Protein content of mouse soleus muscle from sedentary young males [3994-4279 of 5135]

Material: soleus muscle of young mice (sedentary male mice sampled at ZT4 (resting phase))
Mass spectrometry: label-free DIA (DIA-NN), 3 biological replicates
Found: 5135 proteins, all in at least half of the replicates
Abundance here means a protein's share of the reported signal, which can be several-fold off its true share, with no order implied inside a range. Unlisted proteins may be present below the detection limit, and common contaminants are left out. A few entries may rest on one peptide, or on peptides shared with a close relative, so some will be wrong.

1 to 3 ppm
2700097O09Rik (RIKEN cDNA 2700097O09 gene); 5031439G07Rik (RIKEN cDNA 5031439G07 gene); Abcc4 (ATP-binding cassette sub-family C member 4); Abhd6 (Monoacylglycerol lipase ABHD6); Abi1 (Abl interactor 1); Ablim3 (Actin-binding LIM protein 3); Acot6 (Acyl-coenzyme A thioesterase 6); Acss3 (Acyl-CoA synthetase short-chain family member 3, mitochondrial); Adamtsl4 (ADAMTS-like protein 4); Adcy2 (Adenylate cyclase type 2); Agap3 (Arf-GAP with GTPase, ANK repeat and PH domain-containing protein 3); Ahctf1 (Protein ELYS); Alas1 (5-aminolevulinate synthase, non-specific, mitochondrial); Aldh1a2 (Retinal dehydrogenase 2); Alg14 (UDP-N-acetylglucosamine transferase subunit ALG14); Alg2 (Alpha-1,3/1,6-mannosyltransferase ALG2); Ankle2 (Ankyrin repeat and LEM domain-containing protein 2); Ap4b1 (AP-4 complex subunit beta-1); Apoc3 (Apolipoprotein C-III); Aqp7 (Aquaporin-7); Arhgef17 (Rho guanine nucleotide exchange factor 17); Arpin (Arpin); Bcas3 (BCAS3 microtubule associated cell migration factor); Bnip2 (BCL2/adenovirus E1B 19 kDa protein-interacting protein 2); Bri3bp (BRI3-binding protein); Btbd1 (BTB/POZ domain-containing protein 1); Bud31 (Protein BUD31 homolog); C1s1 (Complement C1s-1 subcomponent); C6 (Complement component C6); Casp6 (Caspase-6).
Cc2d1a (Coiled-coil and C2 domain-containing protein 1A); Ccdc134 (Coiled-coil domain-containing protein 134); Ccz1 (Vacuolar fusion protein CCZ1 homolog); Cd300lg (CMRF35-like molecule 9); Cd55 (Complement decay-accelerating factor, GPI-anchored); Cd74 (H-2 class II histocompatibility antigen gamma chain); Cdc123 (Translation initiation factor eIF2 assembly protein); Cdc23 (Cell division cycle protein 23 homolog); Cdc37l1 (Hsp90 co-chaperone Cdc37-like 1); Cdc42ep4 (Cdc42 effector protein 4); Cdk16 (Cyclin-dependent kinase 16); Celf2 (CUGBP, Elav-like family member 2); Cemip2 (Cell surface hyaluronidase); Cep68 (Centrosomal protein of 68 kDa); Cept1 (Choline/ethanolaminephosphotransferase 1); Cers2 (Ceramide synthase 2); Cert1 (Ceramide transfer protein); Cherp (Calcium homeostasis endoplasmic reticulum protein); Ciao2a (Cytosolic iron-sulfur assembly component 2A); Ciao2b (Cytosolic iron-sulfur assembly component 2B); Clcn1 (Chloride channel protein 1); Clec10a (C-type lectin domain family 10 member A); Clec11a (C-type lectin domain family 11 member A); Cmtr1 (Cap-specific mRNA (nucleoside-2'-O-)-methyltransferase 1); Cnot9 (CCR4-NOT transcription complex subunit 9); Cnrip1 (CB1 cannabinoid receptor-interacting protein 1); Coa5 (Cytochrome c oxidase assembly factor 5); Cog2 (Conserved oligomeric Golgi complex subunit 2); Cog4 (Conserved oligomeric Golgi complex subunit 4); Col3a1 (Collagen alpha-1(III) chain).
Commd7 (COMM domain-containing protein 7); Comtd1 (Catechol O-methyltransferase domain-containing protein 1); Cops7b (COP9 signalosome complex subunit 7b); Cpb2 (Carboxypeptidase B2); Cpeb3 (Cytoplasmic polyadenylation element binding protein 3); Cpeb4 (Cytoplasmic polyadenylation element-binding protein 4); Cpxm2 (Inactive carboxypeptidase-like protein X2); Crybg3 (Beta-gamma crystallin domain containing 3); Cryzl1 (Quinone oxidoreductase-like protein 1); Csl (Citrate synthase); Cstf1 (Cleavage stimulation factor subunit 1); Cstf2t (Cleavage stimulation factor subunit 2 tau variant); Ctnnbl1 (Beta-catenin-like protein 1); Cuedc1 (CUE domain-containing protein 1); Cuedc2 (CUE domain-containing protein 2); Cyb5b (Cytochrome b5 type B); Cyp20a1 (Cytochrome P450 20A1); Cyp2u1 (Cytochrome P450 2U1); D3Ertd751e (UPF0462 protein C4orf33 homolog); Dbn1 (Drebrin); Ddx39a (ATP-dependent RNA helicase DDX39A); Dennd10 (DENN domain-containing protein 10); Dnajc17 (DnaJ homolog subfamily C member 17); Dnajc2 (DnaJ homolog subfamily C member 2); Dnajc9 (DnaJ homolog subfamily C member 9); Dpagt1 (UDP-N-acetylglucosamine--dolichyl-phosphate N-acetylglucosaminephosphotransferase); Dusp22 (Dual specificity protein phosphatase 22); Dvl1 (Segment polarity protein dishevelled homolog DVL-1); Ebp (3-beta-hydroxysteroid-Delta(8),Delta(7)-isomerase); Ecm1 (Extracellular matrix protein 1).
Efr3a (Protein EFR3 homolog A); Egln1 (Egl nine homolog 1); Elmo1 (Engulfment and cell motility protein 1); Eln (Elastin); Eny2 (Transcription and mRNA export factor ENY2); Ermp1 (Endoplasmic reticulum metallopeptidase 1); Faf2 (FAS-associated factor 2); Fam3c (Protein FAM3C); Fastkd5 (FAST kinase domain-containing protein 5, mitochondrial); Fbxl15 (F-box/LRR-repeat protein 15); Fbxl20 (F-box/LRR-repeat protein 20); Fbxo30 (F-box only protein 30); Fcgrt (IgG receptor FcRn large subunit p51); Fcsk (L-fucose kinase); Fkbp11 (Peptidyl-prolyl cis-trans isomerase FKBP11); Fyttd1 (UAP56-interacting factor); Gabarapl2 (Gamma-aminobutyric acid receptor-associated protein-like 2); Gatd1 (Glutamine amidotransferase-like class 1 domain-containing protein 1); Gde1 (Glycerophosphodiester phosphodiesterase 1); Gfod1 (Glucose-fructose oxidoreductase domain-containing protein 1); Ggact (Gamma-glutamylaminecyclotransferase); Ggt5 (Glutathione hydrolase 5 proenzyme); Gm45837 (Phosphodiesterase); Gpat4 (Glycerol-3-phosphate acyltransferase 4); Grb10 (Growth factor receptor-bound protein 10); Gtf2a1 (Transcription initiation factor IIA subunit 1); Gtpbp4 (GTP-binding protein 4); Hmgcs1 (Hydroxymethylglutaryl-CoA synthase, cytoplasmic); Hnmt (Histamine N-methyltransferase); Htatip2 (Protein HTATIP2).
Iah1 (Isoamyl acetate-hydrolyzing esterase 1 homolog); Igfals (Insulin-like growth factor-binding protein complex acid labile subunit); IgG1 anti-TS1 VL (Kappa light chain variable region); Itgb2 (Integrin beta-2); Itgb6 (Integrin beta-6); Itpkb (Kinase); Jam3 (Junctional adhesion molecule C); Khdrbs3 (KH domain-containing, RNA-binding, signal transduction-associated protein 3); Klc4 (Kinesin light chain 4); L3hypdh (Trans-L-3-hydroxyproline dehydratase); Lemd3 (Inner nuclear membrane protein Man1); Limd1 (LIM domain-containing protein 1); Lmbrd1 (Lysosomal cobalamin transport escort protein LMBD1); Loxl1 (Lysyl oxidase homolog 1); Lsm12 (Protein LSM12); Lsp1 (Lymphocyte specific 1); Lxn (Latexin); Lztfl1 (Leucine zipper transcription factor-like protein 1); Maea (E3 ubiquitin-protein transferase MAEA); Map1s (Microtubule-associated protein 1S); Map4k5 (Mitogen-activated protein kinase kinase kinase kinase 5); Mgl2 (Macrophage galactose N-acetyl-galactosamine specific lectin 2); Mical3 ([F-actin]-monooxygenase MICAL3); Mief1 (Mitochondrial dynamics protein MID51); Mien1 (Migration and invasion enhancer 1); Mindy2 (Ubiquitin carboxyl-terminal hydrolase MINDY-2); Mios (GATOR2 complex protein MIOS); mKIAA0024 (Phosphatidylserine synthase); Mknk1 (MAP kinase-interacting serine/threonine-protein kinase 1); Mlst8 (Target of rapamycin complex subunit LST8).
Mlxipl (Carbohydrate-responsive element-binding protein); Mocs2; Mon1a (Vacuolar fusion protein MON1 homolog A); Mon2 (Protein MON2 homolog); Mprip (Myosin phosphatase Rho-interacting protein); Mrpl35 (Large ribosomal subunit protein bL35m); Msrb1 (Methionine-R-sulfoxide reductase B1); Mta2 (Metastasis-associated protein MTA2); Mup2 (Major urinary protein 2); Mup3 (Major urinary protein 3); Nanp (N-acylneuraminate-9-phosphatase); Napepld (N-acyl-phosphatidylethanolamine-hydrolyzing phospholipase D); Nbeal1 (Neurobeachin like 1); Nectin2 (Nectin-2); Nherf1 (Na(+)/H(+) exchange regulatory cofactor NHE-RF1); Nme3 (Nucleoside diphosphate kinase 3); Ntpcr (Cancer-related nucleoside-triphosphatase homolog); Nudt16l1 (Tudor-interacting repair regulator protein); Nufip2 (FMR1-interacting protein NUFIP2); Nup133 (Nuclear pore complex protein Nup133); Nup58 (Nucleoporin p58/p45); Pdcd2 (Programmed cell death protein 2); Pde12 (2',5'-phosphodiesterase 12); Pdlim4 (PDZ and LIM domain protein 4); Pex10 (Peroxisome biogenesis factor 10); Pex12 (Peroxisome assembly protein 12); Pex16 (Peroxisomal membrane protein PEX16); Pex5 (Peroxisomal targeting signal 1 receptor); Pfn3 (Profilin-3); Pgs1 (CDP-diacylglycerol--glycerol-3-phosphate 3-phosphatidyltransferase, mitochondrial).
Phaf1 (Phagosome assembly factor 1); Pir (Pirin); Pisd (Phosphatidylserine decarboxylase proenzyme, mitochondrial); Pla2g6 (85/88 kDa calcium-independent phospholipase A2); Plcl1 (Inactive phospholipase C-like protein 1); Plpp1 (Phospholipid phosphatase 1); Pml (Protein PML); Pmp2 (Myelin P2 protein); Pnkd (Paroxysmal nonkinesiogenic dyskinesia); Pnn (Pinin); Pofut2 (GDP-fucose protein O-fucosyltransferase 2); Poglut1 (Protein O-glucosyltransferase 1); Polr2l (DNA-directed RNA polymerases I, II, and III subunit RPABC5); Polr2m (Polymerase (RNA) II (DNA directed) polypeptide M); Ppm1l (Protein phosphatase 1L); Ppp1r11 (E3 ubiquitin-protein ligase PPP1R11); Ppp1r14a (Protein phosphatase 1 regulatory subunit 14A); Ppp2r3d (Serine/threonine-protein phosphatase 2A regulatory subunit B'' subunit delta); Prepl (Prolyl endopeptidase-like); Prg4 (Proteoglycan 4 (megakaryocyte stimulating factor, articular superficial zone protein)); Prmt3 (Protein arginine N-methyltransferase 3); Prmt7 (Protein arginine N-methyltransferase 7); Procr (Endothelial protein C receptor); Prpf4 (U4/U6 small nuclear ribonucleoprotein Prp4); Prpf6 (Pre-mRNA-processing factor 6); Prrc2a (Protein PRRC2A); Prrc2c (Protein PRRC2C); Ptcd2 (Pentatricopeptide repeat-containing protein 2, mitochondrial); Ptgr1 (Prostaglandin reductase 1); Ptp4a1 (Protein tyrosine phosphatase type IVA 1).
Ptpra (Receptor-type tyrosine-protein phosphatase alpha); Pum1 (Pumilio homolog 1); Pycard (Apoptosis-associated speck-like protein containing a CARD); Q9D7E4 (UPF0449 protein C19orf25 homolog); Rab4b (Ras-related protein Rab-4B); Ranbp10 (Ran-binding protein 10); Rasa1 (Ras GTPase-activating protein 1); Rcc2 (Protein RCC2); Ric8a (Chaperone Ric-8A); Rnf166 (E3 ubiquitin-protein ligase RNF166); Rnf181 (E3 ubiquitin-protein ligase RNF181); Rnf214 (RING finger protein 214); Rnps1 (RNA-binding protein with serine-rich domain 1); Rock1 (Rho-associated protein kinase 1); Rrad (GTP-binding protein RAD); Rtn4; Scn1b (Sodium channel regulatory subunit beta-1); Scrib (Protein scribble homolog); Sdhaf1 (Succinate dehydrogenase assembly factor 1, mitochondrial); Senp8 (Sentrin-specific protease 8); Serpine2 (Glia-derived nexin); Shoc2 (Leucine-rich repeat protein SHOC-2); Skic2 (Superkiller complex protein 2); Slain2 (SLAIN motif-containing protein 2); Slc25a32 (Solute carrier family 25 member 32); Slc38a3 (Sodium-coupled neutral amino acid transporter 3); Slc9a6 (Sodium/hydrogen exchanger 6); Smad1 (Mothers against decapentaplegic homolog 1); Smad2 (Mothers against decapentaplegic homolog 2); Smim11 (Small integral membrane protein 11).
Smim13 (Small integral membrane protein 13); Snrpa1 (U2 small nuclear ribonucleoprotein A'); Spag7 (Sperm-associated antigen 7); Srgap2 (SLIT-ROBO Rho GTPase-activating protein 2); St3gal6 (Type 2 lactosamine alpha-2,3-sialyltransferase); Stx17 (Syntaxin-17); Stx6 (Syntaxin-6); Susd2 (Sushi domain-containing protein 2); Svip (Small VCP/p97-interacting protein); Swap70 (Switch-associated protein 70); Tamm41 (Phosphatidate cytidylyltransferase, mitochondrial); Tbc1d22a (TBC1 domain family member 22A); Tead1 (Transcriptional enhancer factor TEF-1); Tex2 (Testis-expressed protein 2); Tex264 (Testis-expressed protein 264 homolog); Thrsp (Thyroid hormone-inducible hepatic protein); Tmem230 (Transmembrane protein 230); Tmem30a (Cell cycle control protein 50A); Top1 (DNA topoisomerase 1); Tpd52l1 (Tumor protein D53); Tpsb2 (Tryptase beta-2); Trabd (TraB domain-containing protein); Trafd1 (TRAF-type zinc finger domain-containing protein 1); Trim63 (RING-type E3 ubiquitin transferase); Trio (Triple functional domain protein); Tsen34 (tRNA-splicing endonuclease subunit Sen34); Tsr2 (Pre-rRNA-processing protein TSR2 homolog); Txnrd3 (Thioredoxin reductase 3); Ubqln2 (Ubiquilin-2); Uqcc4 (Ubiquinol-cytochrome c reductase complex assembly factor 4).
Vamp2 (Vesicle-associated membrane protein 2); Vit (Vitrin); Vma22 (Vacuolar ATPase assembly protein VMA22); Vps13d (Vacuolar protein sorting 13D); Vps33a (Vacuolar protein sorting-associated protein 33A); Vps35l (VPS35 endosomal protein-sorting factor-like); Vps41 (Vacuolar protein sorting-associated protein 41 homolog); Vti1b (Vesicle transport through interaction with t-SNAREs homolog 1B); Wdr82 (WD repeat-containing protein 82); Wdsub1 (WD repeat, SAM and U-box domain-containing protein 1); Wls (Protein wntless homolog); Xpot (Exportin-T); Xrn1 (5'-3' exoribonuclease 1); Yap1 (Transcriptional coactivator YAP1); Yy1 (Transcriptional repressor protein YY1); Znfx1 (NFX1-type zinc finger-containing protein 1).